**Fructoselysine 6-phosphate deglycase (frlB) in Escherichia coli**

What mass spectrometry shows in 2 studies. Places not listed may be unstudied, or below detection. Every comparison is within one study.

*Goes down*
  lon E240K suppressor vs rnpA49 parent, both at 30 C, in Escherichia coli K-12 MG1655 cultures: 2.4-fold (n=2)
  lon E240K suppressor vs rnpA49 parent, both at 40 C, in Escherichia coli K-12 MG1655 cultures: 2.5-fold (n=2)
  5x rnpA49 amplification vs rnpA49 parent, both at 30 C, in Escherichia coli K-12 MG1655 cultures: 1.7-fold (n=2)
  5x rnpA49 amplification vs rnpA49 parent, both at 40 C, in Escherichia coli K-12 MG1655 cultures: 1.5-fold (n=2)

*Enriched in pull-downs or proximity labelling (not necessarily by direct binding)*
  Resc4 pull-down vs column without bait, in soluble lysate of Escherichia coli on Ni-NTA columns: quantified only in Resc4 bait (n=2)